Title: fbpC (Diacylglycerol acyltransferase/mycolyltransferase Ag85C), Mycobacterium tuberculosis

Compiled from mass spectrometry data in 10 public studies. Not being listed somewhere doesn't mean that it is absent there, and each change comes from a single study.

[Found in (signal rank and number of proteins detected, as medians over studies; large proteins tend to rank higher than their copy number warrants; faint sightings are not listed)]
- cultured cells | no. 530 of 2100 (9 studies, middle half 140 to 790)

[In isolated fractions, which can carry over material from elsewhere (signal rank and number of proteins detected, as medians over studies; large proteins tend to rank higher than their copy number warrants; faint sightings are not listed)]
- cultured cells, culture medium | no. 28 of 730 (1 study)

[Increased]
- acid stress pH 4.5 vs pH 6.5 — culture filtrate of Mycobacterium tuberculosis clinical isolate S169 cultures — 1.6× (n=3)

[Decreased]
- DETA/NO (20 h) vs untreated — Mycobacterium tuberculosis H37Rv cultured in Middlebrook 7H9 broth — 6.3× (n=3)
- acid stress pH 4.5 vs pH 6.5 — cell lysate of Mycobacterium tuberculosis clinical isolate S169 cultures — 2.7× (n=3)